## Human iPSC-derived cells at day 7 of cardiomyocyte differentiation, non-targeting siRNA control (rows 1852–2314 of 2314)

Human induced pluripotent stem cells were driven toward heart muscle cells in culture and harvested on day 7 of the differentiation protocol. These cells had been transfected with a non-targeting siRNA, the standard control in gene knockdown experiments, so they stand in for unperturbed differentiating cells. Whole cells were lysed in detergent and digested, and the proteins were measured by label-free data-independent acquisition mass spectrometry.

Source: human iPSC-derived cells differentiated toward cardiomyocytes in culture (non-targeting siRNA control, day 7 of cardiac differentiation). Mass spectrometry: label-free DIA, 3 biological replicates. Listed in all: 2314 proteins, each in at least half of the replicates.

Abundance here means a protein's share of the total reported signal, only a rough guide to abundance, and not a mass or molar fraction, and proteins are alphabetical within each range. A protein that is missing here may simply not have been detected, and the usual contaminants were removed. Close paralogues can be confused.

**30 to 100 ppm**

| gene | protein name |
| --- | --- |
| ACBD3 | Golgi resident protein GCP60 |
| AMPD2 | AMP deaminase 2 |
| CDIPT | CDP-diacylglycerol--inositol 3-phosphatidyltransferase |
| CPD | Carboxypeptidase D |
| DIDO1 | Death-inducer obliterator 1 |
| DLGAP4 | Disks large-associated protein 4 |
| DVL2 | Segment polarity protein dishevelled homolog DVL-2 |
| FBLN2 | Fibulin-2 |
| FKBP9 | Peptidyl-prolyl cis-trans isomerase FKBP9 |
| GSS | Glutathione synthetase |
| MICAL1 | [F-actin]-monooxygenase MICAL1 |
| MRPL37 | Large ribosomal subunit protein mL37 |
| MVK | Mevalonate kinase |
| NLRP2 | NACHT, LRR and PYD domains-containing protein 2 |
| P4HA2 | Prolyl 4-hydroxylase subunit alpha-2 |
| PALM2AKAP2 | PALM2-AKAP2 fusion protein |
| PBRM1 | Protein polybromo-1 |
| PDK3 | [Pyruvate dehydrogenase (acetyl-transferring)] kinase isozyme 3, mitochondrial |
| PELO | Protein pelota homolog |
| PPP2R5E | Serine/threonine-protein phosphatase 2A 56 kDa regulatory subunit epsilon isoform |
| PRKAR2A | cAMP-dependent protein kinase type II-alpha regulatory subunit |
| PTCD3 | Small ribosomal subunit protein mS39 |
| PYGM | Glycogen phosphorylase, muscle form |
| RAB34 | Ras-related protein Rab-34 |
| RRP1 | Ribosomal RNA processing protein 1 homolog A |
| SGPL1 | Sphingosine-1-phosphate lyase 1 |
| SIN3A | Paired amphipathic helix protein Sin3a |
| SYAP1 | Synapse-associated protein 1 |
| SYPL1 | Synaptophysin-like protein 1 |
| TRIP6 | Thyroid receptor-interacting protein 6 |
| UCK2 | Uridine-cytidine kinase 2 |

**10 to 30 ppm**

| symbol | name |
| --- | --- |
| AAAS | Aladin |
| AAMP | Angio-associated migratory cell protein |
| AARSD1 | Alanyl-tRNA editing protein Aarsd1 |
| ABCB7 | Iron-sulfur clusters transporter ABCB7, mitochondrial |
| ABCD3 | ATP-binding cassette sub-family D member 3 |
| ACADSB | Short/branched chain specific acyl-CoA dehydrogenase, mitochondrial |
| ACO1 | Cytoplasmic aconitate hydratase |
| ACOT9 | Acyl-coenzyme A thioesterase 9, mitochondrial |
| ACSL1 | Long-chain-fatty-acid--CoA ligase 1 |
| ADD2 | Beta-adducin |
| ADNP | Activity-dependent neuroprotector homeobox protein |
| AGO2 | Protein argonaute-2 |
| AHCTF1 | Protein ELYS |
| AIDA | Axin interactor, dorsalization-associated protein |
| AK6 | Adenylate kinase isoenzyme 6 |
| AKAP8 | A-kinase anchor protein 8 |
| ALKBH5 | RNA demethylase ALKBH5 |
| AMOTL2 | Angiomotin-like protein 2 |
| ANKRD17 | Ankyrin repeat domain-containing protein 17 |
| AP1M2 | AP-1 complex subunit mu-2 |
| APPL1 | DCC-interacting protein 13-alpha |
| AQR | RNA helicase aquarius |
| ARFGAP1 | ADP-ribosylation factor GTPase-activating protein 1 |
| ARL6IP4 | ADP-ribosylation factor-like protein 6-interacting protein 4 |
| ASH2L | Set1/Ash2 histone methyltransferase complex subunit ASH2 |
| ASPH | Aspartyl/asparaginyl beta-hydroxylase |
| ATAD3A | ATPase family AAA domain-containing protein 3A |
| ATP13A1 | Endoplasmic reticulum transmembrane helix translocase |
| ATP2B4 | Plasma membrane calcium-transporting ATPase 4 |
| ATP6V0A1 | V-type proton ATPase 116 kDa subunit a 1 |
| ATP6V1C1 | V-type proton ATPase subunit C 1 |
| BAG5 | BAG family molecular chaperone regulator 5 |
| BCAS2 | Pre-mRNA-splicing factor SPF27 |
| BIN1 | Myc box-dependent-interacting protein 1 |
| BLVRB | Flavin reductase (NADPH) |
| BMS1 | Ribosome biogenesis protein BMS1 homolog |
| BTAF1 | TATA-binding protein-associated factor 172 |
| C8orf33 | UPF0488 protein C8orf33 |
| CAST | Calpastatin |
| CAT | Catalase |
| CBL | E3 ubiquitin-protein ligase CBL |
| CCDC43 | Coiled-coil domain-containing protein 43 |
| CCDC50 | Coiled-coil domain-containing protein 50 |
| CDC23 | Cell division cycle protein 23 homolog |
| CDH1 | Cadherin-1 |
| CEMIP2 | Cell surface hyaluronidase CEMIP2 |
| CENPV | Centromere protein V |
| CGN | Cingulin |
| CHAMP1 | Chromosome alignment-maintaining phosphoprotein 1 |
| CHST14 | Carbohydrate sulfotransferase 14 |
| CLPX | ATP-dependent clpX-like chaperone, mitochondrial |
| CNOT9 | CCR4-NOT transcription complex subunit 9 |
| COIL | Coilin |
| COPS7B | COP9 signalosome complex subunit 7b |
| CREB1 | Cyclic AMP-responsive element-binding protein 1 |
| CRNKL1 | Crooked neck-like protein 1 |
| CSNK1A1 | Casein kinase I isoform alpha |
| CSTF2T | Cleavage stimulation factor subunit 2 tau variant |
| CTNNBIP1 | Beta-catenin-interacting protein 1 |
| CUL1 | Cullin-1 |
| CWC15 | Spliceosome-associated protein CWC15 homolog |
| CWC27 | Spliceosome-associated protein CWC27 homolog |
| CYP2S1 | Cytochrome P450 2S1 |
| DCPS | m7GpppX diphosphatase |
| DCTN3 | Dynactin subunit 3 |
| DCTN4 | Dynactin subunit 4 |
| DDAH1 | N(G),N(G)-dimethylarginine dimethylaminohydrolase 1 |
| DDI2 | Protein DDI1 homolog 2 |
| DDX20 | Probable ATP-dependent RNA helicase DDX20 |
| DDX41 | Probable ATP-dependent RNA helicase DDX41 |
| DDX54 | ATP-dependent RNA helicase DDX54 |
| DDX56 | Probable ATP-dependent RNA helicase DDX56 |
| DES | Desmin |
| DHFR | Dihydrofolate reductase |
| DHRS7B | Dehydrogenase/reductase SDR family member 7B |
| DHX30 | ATP-dependent RNA helicase DHX30 |
| DHX37 | Probable ATP-dependent RNA helicase DHX37 |
| DHX38 | Pre-mRNA-splicing factor ATP-dependent RNA helicase PRP16 |
| DIAPH1 | Protein diaphanous homolog 1 |
| DIMT1 | Dimethyladenosine transferase |
| DMAC1 | Distal membrane-arm assembly complex protein 1 |
| DOCK1 | Dedicator of cytokinesis protein 1 |
| DYNLL2 | Dynein light chain 2, cytoplasmic |
| DYSF | Dysferlin |
| ECHDC1 | Ethylmalonyl-CoA decarboxylase |
| EDC3 | Enhancer of mRNA-decapping protein 3 |
| EFHD2 | EF-hand domain-containing protein D2 |
| EHD4 | EH domain-containing protein 4 |
| EHMT2 | Histone-lysine N-methyltransferase EHMT2 |
| EIF2B4 | Translation initiation factor eIF2B subunit delta |
| EIF2B5 | Translation initiation factor eIF2B subunit epsilon |
| EIF3M | Eukaryotic translation initiation factor 3 subunit M |
| ELAC2 | Zinc phosphodiesterase ELAC protein 2 |
| ELOC | Elongin-C |
| ELP1 | Elongator complex protein 1 |
| EMILIN2 | EMILIN-2 |
| EML1 | Echinoderm microtubule-associated protein-like 1 |
| ENOPH1 | Enolase-phosphatase E1 |
| EPS15L1 | Epidermal growth factor receptor substrate 15-like 1 |
| ERC1 | ELKS/Rab6-interacting/CAST family member 1 |
| ERGIC1 | Endoplasmic reticulum-Golgi intermediate compartment protein 1 |
| ERMP1 | Endoplasmic reticulum metallopeptidase 1 |
| EXOSC9 | Exosome complex component RRP45 |
| FABP7 | Fatty acid-binding protein, brain |
| FADS2 | Acyl-CoA 6-desaturase |
| FAF2 | FAS-associated factor 2 |
| FAM107B | Protein FAM107B |
| FLII | Protein flightless-1 homolog |
| FNBP1L | Formin-binding protein 1-like |
| FNTA | Protein farnesyltransferase/geranylgeranyltransferase type-1 subunit alpha |
| FNTB | Protein farnesyltransferase subunit beta |
| FTO | Alpha-ketoglutarate-dependent dioxygenase FTO |
| FXR2 | RNA-binding protein FXR2 |
| GABPA | GA-binding protein alpha chain |
| GATAD2B | Transcriptional repressor p66-beta |
| GEMIN6 | Gem-associated protein 6 |
| GIPC1 | PDZ domain-containing protein GIPC1 |
| GLA | Alpha-galactosidase A |
| GNA11/GNAQ | Guanine nucleotide-binding protein subunit alpha-11 |
| GNL1 | Guanine nucleotide-binding protein-like 1 |
| GNL2 | Nucleolar GTP-binding protein 2 |
| GPX4 | Phospholipid hydroperoxide glutathione peroxidase GPX4 |
| GRIPAP1 | GRIP1-associated protein 1 |
| GSK3A | Glycogen synthase kinase-3 alpha |
| GSK3B | Glycogen synthase kinase-3 beta |
| GSTZ1 | Maleylacetoacetate isomerase |
| GTF2B | Transcription initiation factor IIB |
| GTF2E1 | General transcription factor IIE subunit 1 |
| GTF2F2 | General transcription factor IIF subunit 2 |
| GTF3C1 | General transcription factor 3C polypeptide 1 |
| GTF3C4 | General transcription factor 3C polypeptide 4 |
| HAGH | Hydroxyacylglutathione hydrolase, mitochondrial |
| HEXA | Beta-hexosaminidase subunit alpha |
| HIP1 | Huntingtin-interacting protein 1 |
| HMGN5 | High mobility group nucleosome-binding domain-containing protein 5 |
| HSPA13 | Heat shock 70 kDa protein 13 |
| HSPA14 | Heat shock 70 kDa protein 14 |
| HSPB7 | Heat shock protein beta-7 |
| HTRA2 | Serine protease HTRA2, mitochondrial |
| ILVBL | 2-hydroxyacyl-CoA lyase 2 |
| IQGAP2 | Ras GTPase-activating-like protein IQGAP2 |
| ITSN1 | Intersectin-1 |
| KIF11 | Kinesin-like protein KIF11 |
| KIF1A | Kinesin-like protein KIF1A |
| KIF23 | Kinesin-like protein KIF23 |
| KIF4A | Chromosome-associated kinesin KIF4A |
| KIF5C | Kinesin heavy chain isoform 5C |
| KLHL4 | Kelch-like protein 4 |
| LAMA5 | Laminin subunit alpha-5 |
| LGALS3BP | Galectin-3-binding protein |
| LMAN2L | VIP36-like protein |
| LONP1 | Lon protease homolog, mitochondrial |
| LSG1 | Large subunit GTPase 1 homolog |
| LSM14B | Protein LSM14 homolog B |
| LTV1 | Protein LTV1 homolog |
| LUC7L | Putative RNA-binding protein Luc7-like 1 |
| LYAR | Cell growth-regulating nucleolar protein |
| LZIC | Protein LZIC |
| LZTFL1 | Leucine zipper transcription factor-like protein 1 |
| MAD1L1 | Mitotic spindle assembly checkpoint protein MAD1 |
| MAN2A1 | Alpha-mannosidase 2 |
| MAP1A | Microtubule-associated protein 1A |
| MAP2K1 | Dual specificity mitogen-activated protein kinase kinase 1 |
| MAP2K2 | Dual specificity mitogen-activated protein kinase kinase 2 |
| MAPK3 | Mitogen-activated protein kinase 3 |
| MCCC1 | Methylcrotonoyl-CoA carboxylase subunit alpha, mitochondrial |
| MCU | Calcium uniporter protein, mitochondrial |
| MDC1 | Mediator of DNA damage checkpoint protein 1 |
| METAP1 | Methionine aminopeptidase 1 |
| METTL3 | N(6)-adenosine-methyltransferase catalytic subunit METTL3 |
| MFF | Mitochondrial fission factor |
| MFN2 | Mitofusin-2 |
| MIA3 | Transport and Golgi organization protein 1 homolog |
| MLH1 | DNA mismatch repair protein Mlh1 |
| MMP14 | Matrix metalloproteinase-14 |
| MMS19 | MMS19 nucleotide excision repair protein homolog |
| MORF4L1 | Mortality factor 4-like protein 1 |
| MPDZ | Multiple PDZ domain protein |
| MRE11 | Double-strand break repair protein MRE11 |
| MRPL11 | Large ribosomal subunit protein uL11m |
| MRPL43 | Large ribosomal subunit protein mL43 |
| MRPL46 | Large ribosomal subunit protein mL46 |
| MRPL49 | Large ribosomal subunit protein mL49 |
| MRPS15 | Small ribosomal subunit protein uS15m |
| MRPS7 | Small ribosomal subunit protein uS7m |
| MSI1 | RNA-binding protein Musashi homolog 1 |
| MSI2 | RNA-binding protein Musashi homolog 2 |
| MTDH | Protein LYRIC |
| MTX1 | Metaxin-1 |
| MTX2 | Metaxin-2 |
| MXRA7 | Matrix-remodeling-associated protein 7 |
| MYEF2 | Myelin expression factor 2 |
| NBN | Nibrin |
| NCBP3 | Nuclear cap-binding protein subunit 3 |
| NDC1 | Nucleoporin NDC1 |
| NDUFA9 | NADH dehydrogenase [ubiquinone] 1 alpha subcomplex subunit 9, mitochondrial |
| NDUFB4 | NADH dehydrogenase [ubiquinone] 1 beta subcomplex subunit 4 |
| NEDD4L | E3 ubiquitin-protein ligase NEDD4-like |
| NELFA | Negative elongation factor A |
| NELFCD | Negative elongation factor C/D |
| NELFE | Negative elongation factor E |
| NEMF | Ribosome quality control complex subunit NEMF |
| NGDN | Neuroguidin |
| NIFK | MKI67 FHA domain-interacting nucleolar phosphoprotein |
| NIT2 | Omega-amidase NIT2 |
| NOL10 | Nucleolar protein 10 |
| NOL6 | Nucleolar protein 6 |
| NOSIP | Nitric oxide synthase-interacting protein |
| NPC1 | NPC intracellular cholesterol transporter 1 |
| NSUN5 | 28S rRNA (cytosine-C(5))-methyltransferase |
| NUCB2 | Nucleobindin-2 |
| NUFIP2 | FMR1-interacting protein NUFIP2 |
| ORC2 | Origin recognition complex subunit 2 |
| OSBPL8 | Oxysterol-binding protein-related protein 8 |
| PARN | Poly(A)-specific ribonuclease PARN |
| PBXIP1 | Pre-B-cell leukemia transcription factor-interacting protein 1 |
| PCCB | Propionyl-CoA carboxylase beta chain, mitochondrial |
| PCYT2 | Ethanolamine-phosphate cytidylyltransferase |
| PDCL3 | Phosducin-like protein 3 |
| PHF23 | PHD finger protein 23 |
| PIN1 | Peptidyl-prolyl cis-trans isomerase NIMA-interacting 1 |
| PIP4K2B | Phosphatidylinositol 5-phosphate 4-kinase type-2 beta |
| PKN2 | Serine/threonine-protein kinase N2 |
| PLCB3 | 1-phosphatidylinositol 4,5-bisphosphate phosphodiesterase beta-3 |
| PLCD1 | 1-phosphatidylinositol 4,5-bisphosphate phosphodiesterase delta-1 |
| PLEKHA5 | Pleckstrin homology domain-containing family A member 5 |
| PML | Protein PML |
| PNO1 | RNA-binding protein PNO1 |
| POLD2 | DNA polymerase delta subunit 2 |
| POLR1A | DNA-directed RNA polymerase I subunit RPA1 |
| POLR1D | DNA-directed RNA polymerases I and III subunit RPAC2 |
| POLR2C | DNA-directed RNA polymerase II subunit RPB3 |
| POU2F2/POU2F1/POU2F3 | POU domain, class 2, transcription factor 2 |
| PPM1F | Protein phosphatase 1F |
| PPWD1 | Peptidylprolyl isomerase domain and WD repeat-containing protein 1 |
| PRCP | Lysosomal Pro-X carboxypeptidase |
| PRIM2 | DNA primase large subunit |
| PRKACB | cAMP-dependent protein kinase catalytic subunit beta |
| PRP4K | Serine/threonine-protein kinase PRP4 homolog |
| PRRC1 | Protein PRRC1 |
| PRRC2A | Protein PRRC2A |
| PWP1 | Periodic tryptophan protein 1 homolog |
| PWP2 | Periodic tryptophan protein 2 homolog |
| PYCR2 | Pyrroline-5-carboxylate reductase 2 |
| Q6ZSR9 | Uncharacterized protein FLJ45252 |
| QPRT | Nicotinate-nucleotide pyrophosphorylase [carboxylating] |
| RAB23 | Ras-related protein Rab-23 |
| RAB3A | Ras-related protein Rab-3A |
| RAB3GAP2 | Rab3 GTPase-activating protein non-catalytic subunit |
| RBM12B | RNA-binding protein 12B |
| RBM15 | RNA-binding protein 15 |
| RBM28 | RNA-binding protein 28 |
| RBMX2 | RNA-binding motif protein, X-linked 2 |
| RCOR1 | REST corepressor 1 |
| RFC1 | Replication factor C subunit 1 |
| RHOT2 | Mitochondrial Rho GTPase 2 |
| RNF20 | E3 ubiquitin-protein ligase BRE1A |
| ROCK2 | Rho-associated protein kinase 2 |
| RPL7L1 | Ribosomal protein uL30-like |
| RPRD1A | Regulation of nuclear pre-mRNA domain-containing protein 1A |
| RPS19BP1 | Active regulator of SIRT1 |
| RSF1 | Remodeling and spacing factor 1 |
| SALL2 | Sal-like protein 2 |
| SARS2 | Serine--tRNA ligase, mitochondrial |
| SCAF11 | Protein SCAF11 |
| SCAF4 | SR-related and CTD-associated factor 4 |
| SCPEP1 | Retinoid-inducible serine carboxypeptidase |
| SCRIB | Protein scribble homolog |
| SCRN1 | Secernin-1 |
| SCYL1 | N-terminal kinase-like protein |
| SDF4 | 45 kDa calcium-binding protein |
| SEPTIN8 | Septin-8 |
| SHMT1 | Serine hydroxymethyltransferase, cytosolic |
| SHPK | Sedoheptulokinase |
| SKIC2 | Superkiller complex protein 2 |
| SKIC3 | Superkiller complex protein 3 |
| SLK | STE20-like serine/threonine-protein kinase |
| SNF8 | Vacuolar-sorting protein SNF8 |
| SNX4 | Sorting nexin-4 |
| SORT1 | Sortilin |
| SPAG9 | C-Jun-amino-terminal kinase-interacting protein 4 |
| SPARC | SPARC |
| SPATS2L | SPATS2-like protein |
| SREK1 | Splicing regulatory glutamine/lysine-rich protein 1 |
| SRPK2 | SRSF protein kinase 2 |
| STRN | Striatin |
| STRN3 | Striatin-3 |
| STRN4 | Striatin-4 |
| STUB1 | E3 ubiquitin-protein ligase CHIP |
| STXBP2 | Syntaxin-binding protein 2 |
| SUCLG1 | Succinate--CoA ligase [ADP/GDP-forming] subunit alpha, mitochondrial |
| SUGP1 | SURP and G-patch domain-containing protein 1 |
| SYNPO2L | Synaptopodin 2-like protein |
| TATDN1 | Deoxyribonuclease TATDN1 |
| TBC1D13 | TBC1 domain family member 13 |
| TBL3 | Transducin beta-like protein 3 |
| THOC1 | THO complex subunit 1 |
| THOC5 | THO complex subunit 5 |
| TIMM23 | Mitochondrial import inner membrane translocase subunit Tim23 |
| TJP2 | Tight junction protein 2 |
| TKFC | Triokinase/FMN cyclase |
| TMED1 | Transmembrane emp24 domain-containing protein 1 |
| TMED5 | Transmembrane emp24 domain-containing protein 5 |
| TMEM33 | Transmembrane protein 33 |
| TMOD1 | Tropomodulin-1 |
| TOM1 | Target of Myb1 membrane trafficking protein |
| TPD52 | Tumor protein D52 |
| TPX2 | Targeting protein for Xklp2 |
| TRIM24 | Transcription intermediary factor 1-alpha |
| TRIM33 | E3 ubiquitin-protein ligase TRIM33 |
| TRIOBP | TRIO and F-actin-binding protein |
| TRMT1 | tRNA (guanine(26)-N(2))-dimethyltransferase |
| TRMT10C | tRNA methyltransferase 10 homolog C |
| TRMT1L | tRNA (guanine(27)-N(2))-dimethyltransferase |
| TUBG1 | Tubulin gamma-1 chain |
| TWF1 | Twinfilin-1 |
| TXLNA | Alpha-taxilin |
| U2SURP | U2 snRNP-associated SURP motif-containing protein |
| UAP1 | UDP-N-acetylhexosamine pyrophosphorylase |
| UBE3A | Ubiquitin-protein ligase E3A |
| UBL7 | Ubiquitin-like protein 7 |
| UBQLN4 | Ubiquilin-4 |
| UFL1 | E3 UFM1-protein ligase 1 |
| UFSP2 | Ufm1-specific protease 2 |
| UHRF1 | E3 ubiquitin-protein ligase UHRF1 |
| USP24 | Ubiquitin carboxyl-terminal hydrolase 24 |
| UTP15 | U3 small nucleolar RNA-associated protein 15 homolog |
| VAC14 | Protein VAC14 homolog |
| VPS36 | Vacuolar protein-sorting-associated protein 36 |
| VTI1B | Vesicle transport through interaction with t-SNAREs homolog 1B |
| WASHC2A/WASHC2C | WASH complex subunit 2A |
| WDHD1 | WD repeat and HMG-box DNA-binding protein 1 |
| WDR12 | Ribosome biogenesis protein WDR12 |
| WDR33 | pre-mRNA 3' end processing protein WDR33 |
| WDR5 | WD repeat-containing protein 5 |
| WDR74 | WD repeat-containing protein 74 |
| XAB2 | Pre-mRNA-splicing factor SYF1 |
| YTHDF1 | YTH domain-containing family protein 1 |
| YTHDF2 | YTH domain-containing family protein 2 |
| ZC3H14 | Zinc finger CCCH domain-containing protein 14 |
| ZCCHC3 | Zinc finger CCHC domain-containing protein 3 |
| ZMYM3 | Zinc finger MYM-type protein 3 |
| ZNF512 | Zinc finger protein 512 |
| ZNRD2 | Protein ZNRD2 |
| ZPR1 | Zinc finger protein ZPR1 |
| ZW10 | Centromere/kinetochore protein zw10 homolog |

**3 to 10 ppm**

| symbol | description |
| --- | --- |
| ACAD9 | Complex I assembly factor ACAD9, mitochondrial |
| AKAP8L | A-kinase anchor protein 8-like |
| ARVCF | Splicing regulator ARVCF |
| ATL2 | Atlastin-2 |
| AUP1 | Lipid droplet-regulating VLDL assembly factor AUP1 |
| BCR | Breakpoint cluster region protein |
| CD2AP | CD2-associated protein |
| CDC16 | Cell division cycle protein 16 homolog |
| CDH6 | Cadherin-6 |
| COL5A1 | Collagen alpha-1(V) chain |
| CUSTOS | Protein CUSTOS |
| DDX52 | Probable ATP-dependent RNA helicase DDX52 |
| DHRS7 | Dehydrogenase/reductase SDR family member 7 |
| DHX16 | Pre-mRNA-splicing factor ATP-dependent RNA helicase DHX16 |
| DHX29 | ATP-dependent RNA helicase DHX29 |
| DICER1 | Endoribonuclease Dicer |
| ECI2 | Enoyl-CoA delta isomerase 2 |
| ELP2 | Elongator complex protein 2 |
| EPB41L5 | Band 4.1-like protein 5 |
| EPS15 | Epidermal growth factor receptor substrate 15 |
| FANCI | Fanconi anemia group I protein |
| FTH1 | Ferritin heavy chain |
| FYTTD1 | UAP56-interacting factor |
| GADD45GIP1 | Large ribosomal subunit protein mL64 |
| GAK | Cyclin-G-associated kinase |
| GEMIN4 | Gem-associated protein 4 |
| GTF2F1 | General transcription factor IIF subunit 1 |
| HDAC6 | Protein deacetylase HDAC6 |
| HOMER1 | Homer protein homolog 1 |
| IPO8 | Importin-8 |
| KAT7 | Histone acetyltransferase KAT7 |
| KDM5C | Lysine-specific demethylase 5C |
| KIFC1 | Kinesin-like protein KIFC1 |
| LAMTOR2 | Ragulator complex protein LAMTOR2 |
| LARP4 | La-related protein 4 |
| LRP1 | Prolow-density lipoprotein receptor-related protein 1 |
| LRWD1 | Leucine-rich repeat and WD repeat-containing protein 1 |
| MRPS27 | Small ribosomal subunit protein mS27 |
| MYO18A | Unconventional myosin-XVIIIa |
| MYO1D | Unconventional myosin-Id |
| NDUFB9 | NADH dehydrogenase [ubiquinone] 1 beta subcomplex subunit 9 |
| NIPSNAP3A | Protein NipSnap homolog 3A |
| NOP9 | Nucleolar protein 9 |
| PCCA | Propionyl-CoA carboxylase alpha chain, mitochondrial |
| PCM1 | Pericentriolar material 1 protein |
| PDXDC1 | Pyridoxal-dependent decarboxylase domain-containing protein 1 |
| PGM5 | Phosphoglucomutase-like protein 5 |
| PHAX | Phosphorylated adapter RNA export protein |
| PI4KA | Phosphatidylinositol 4-kinase alpha |
| PIK3C2A | Phosphatidylinositol 4-phosphate 3-kinase C2 domain-containing subunit alpha |
| PNPLA6 | Patatin-like phospholipase domain-containing protein 6 |
| PPP5C | Serine/threonine-protein phosphatase 5 |
| PSME3IP1 | PSME3-interacting protein |
| PTK2 | Focal adhesion kinase 1 |
| PTPN23 | Tyrosine-protein phosphatase non-receptor type 23 |
| PTPRF | Receptor-type tyrosine-protein phosphatase F |
| PTRH2 | Peptidyl-tRNA hydrolase 2, mitochondrial |
| RAB10 | Ras-related protein Rab-10 |
| RAE1 | mRNA export factor RAE1 |
| RAI14 | Ankycorbin |
| RBFOX2 | RNA binding protein fox-1 homolog 2 |
| REPS1 | RalBP1-associated Eps domain-containing protein 1 |
| RPP30 | Ribonuclease P protein subunit p30 |
| SLC16A3 | Monocarboxylate transporter 4 |
| SLC8A1 | Sodium/calcium exchanger 1 |
| SNCA | Alpha-synuclein |
| STAT3 | Signal transducer and activator of transcription 3 |
| STX3 | Syntaxin-3 |
| STXBP3 | Syntaxin-binding protein 3 |
| SVIL | Supervillin |
| SZRD1 | SUZ RNA-binding domain-containing |
| TES | Testin |
| TFIP11 | Tuftelin-interacting protein 11 |
| TMTC3 | Protein O-mannosyl-transferase TMTC3 |
| TPP1 | Tripeptidyl-peptidase 1 |
| TRAPPC2L | Trafficking protein particle complex subunit 2-like protein |
| UNC119B | Protein unc-119 homolog B |
| VPS33B | Vacuolar protein sorting-associated protein 33B |
| WAPL | Wings apart-like protein homolog |
| WDR3 | WD repeat-containing protein 3 |
| WDR44 | WD repeat-containing protein 44 |
| ZMYND8 | MYND-type zinc finger-containing chromatin reader ZMYND8 |

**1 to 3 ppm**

| symbol | name |
| --- | --- |
| EFL1 | Elongation factor-like GTPase 1 |
| EIF2AK2 | Interferon-induced, double-stranded RNA-activated protein kinase |
| NR2F6 | Nuclear receptor subfamily 2 group F member 6 |
| ZNF462 | Zinc finger protein 462 |